**PHD finger protein 20 (Phf20), Mus musculus [Q8BLG0]**

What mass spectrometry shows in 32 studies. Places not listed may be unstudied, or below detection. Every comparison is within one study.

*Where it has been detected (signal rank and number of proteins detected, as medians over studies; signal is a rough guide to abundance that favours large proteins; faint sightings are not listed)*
femur  no. 1900 of 6200 (1 study)
pelvis  no. 2500 of 6100 (1 study)
forearm bone  no. 3200 of 6400 (1 study)
striatum  no. 3600 of 7800 (1 study)
naive CD4+ T cells  no. 3000 of 4500 (1 study)
activated splenocytes  no. 3400 of 5000 (1 study)
spermatogonia  no. 4200 of 7300 (1 study)
embryonic stem cells  no. 4000 of 6600 (10 studies, middle half 3600 to 4500)
pluripotent stem cells  no. 4500 of 7000 (1 study)
spermatocytes  no. 4600 of 7000 (1 study)
ML-1 cells  no. 4800 of 7000 (1 study)
B cells  no. 5100 of 7500 (1 study)

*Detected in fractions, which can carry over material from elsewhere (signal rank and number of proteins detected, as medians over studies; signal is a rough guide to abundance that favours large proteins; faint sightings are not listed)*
embryonic stem cells, chromatin  no. 1100 of 6100 (2 studies, 940 to 1300)
embryonic stem cells, nuclear extract  no. 950 of 3800 (1 study)
embryonic stem cells, nucleus  no. 890 of 3100 (1 study)

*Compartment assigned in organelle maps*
nuclear chromatin  E14TG2a cells
chromatin  E14TG2a cells

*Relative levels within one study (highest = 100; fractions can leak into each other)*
fractions of neural stem cells: nucleus 100, whole 20, cytosol 13

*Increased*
anti-CD40 + IL-4 (40 h) vs naive [B cells purified from lymph nodes of adult C57BL/6 mice]: 5.9x (n=3)
anti-IgM + anti-CD40 + IL-4 (40 h) vs naive [B cells purified from lymph nodes of adult C57BL/6 mice]: 4x (n=3)
anti-IgM + IL-4 (40 h) vs naive [B cells purified from lymph nodes of adult C57BL/6 mice]: 4.8x (n=3)
48 h vs 0 h [mouse embryonic stem cell-derived gastruloids]: 1.6x (n=3)
early pachytene vs zygotene spermatocytes [sorted male germ cells from mouse testis]: 2.2x (n=3)

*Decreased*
anti-CD40 (40 h) vs naive [B cells purified from lymph nodes of adult C57BL/6 mice]: quantified only in naive (n=3)
anti-IgM (40 h) vs naive [B cells purified from lymph nodes of adult C57BL/6 mice]: quantified only in naive (n=3)
anti-IgM + anti-CD40 (40 h) vs naive [B cells purified from lymph nodes of adult C57BL/6 mice]: quantified only in naive (n=3)

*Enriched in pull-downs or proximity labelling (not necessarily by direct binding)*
wild-type Emu enhancer bait vs Emu enhancer with reversed CORE sequence bait [DNA pull-downs from nuclear extracts of mouse 38B9 pre-B lymphoma cells]: 2.5x (n=6)
CBX7 reader-BASU pull-down vs nuclear BASU alone [streptavidin pull-downs of nuclear lysates from mouse embryonic stem cells expressing BASU-tagged constructs]: 2.4x (n=4)
CBX7-TAF3 dual reader-BASU pull-down vs nuclear BASU alone [streptavidin pull-downs of nuclear lysates from mouse embryonic stem cells expressing BASU-tagged constructs]: 4x (n=4)
TAF3 reader-BASU pull-down vs nuclear BASU alone [streptavidin pull-downs of nuclear lysates from mouse embryonic stem cells expressing BASU-tagged constructs]: 7.2x (n=4)
H3K9me3-targeted ProtA-Turbo vs IgG-targeted control, in Suv39h wild-type cells [streptavidin pull-downs after antibody-targeted ProtA-Turbo biotinylation in mouse embryonic stem cells]: 3.4x (n=2)
H3K9me3-targeted ProtA-Turbo vs IgG-targeted control, in Suv39h1/2 double knockout cells [streptavidin pull-downs after antibody-targeted ProtA-Turbo biotinylation in mouse embryonic stem cells]: 3x (n=3)

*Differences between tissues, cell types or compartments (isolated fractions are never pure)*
nucleus vs whole cell input [mouse neural stem cells]: 5.2x higher (n=4)
nucleus vs cytosol [mouse neural stem cells]: 7.5x higher (n=4)

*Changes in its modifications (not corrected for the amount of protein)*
S159 phosphorylation (Q8BLG0): ruxolitinib and EPO vs EPO alone, wild-type JAK2 [mouse Ba/F3 pro-B cells expressing JAK2]: 1.7x lower (n=4)
S159 phosphorylation (Q8BLG0): Ybx1 shRNA knockdown vs non-targeting shRNA [mouse Ba/F3 pro-B cells expressing JAK2 V617F]: 1.6x lower (n=4)
S312 phosphorylation (Q8BLG0): pilocarpine-induced status epilepticus vs mock treatment, both 4 h after, diazepam given to both [hippocampus of adult male C57BL/6N mice]: 2.2x lower (n=4)
S332 phosphorylation (Q8BLG0): 4OHT induction of cRAF-ErT2 (2 h) vs non-induced, both with DMSO [Erk1-knockout, Erk2-null mouse embryonic stem cells expressing analogue-sensitive Erk2 Q103A and inducible cRAF-ErT2]: 2.6x higher (n=3)
S332 phosphorylation (Q8BLG0): 1-NM-PP1 vs DMSO pretreatment, both with 4OHT induction [Erk1-knockout, Erk2-null mouse embryonic stem cells expressing analogue-sensitive Erk2 Q103A and inducible cRAF-ErT2]: 2.8x lower (n=3)
S519 phosphorylation (Q8BLG0): 4OHT induction of cRAF-ErT2 (2 h) vs non-induced, both with DMSO [Erk1-knockout, Erk2-null mouse embryonic stem cells expressing analogue-sensitive Erk2 Q103A and inducible cRAF-ErT2]: 2.1x higher (n=3)
S519 phosphorylation (Q8BLG0): 1-NM-PP1 vs DMSO pretreatment, both with 4OHT induction [Erk1-knockout, Erk2-null mouse embryonic stem cells expressing analogue-sensitive Erk2 Q103A and inducible cRAF-ErT2]: 2.2x lower (n=3)